GDI2 (Rab GDP dissociation inhibitor), Gallus gallus [F1NCZ2]

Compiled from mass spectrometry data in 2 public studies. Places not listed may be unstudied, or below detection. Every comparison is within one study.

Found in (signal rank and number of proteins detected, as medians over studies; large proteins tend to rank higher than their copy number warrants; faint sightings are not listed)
DT40 cells	#150 of 6100 (1 study)
skeletal muscle	#100 of 1000 (1 study)
liver	#200 of 1200 (1 study)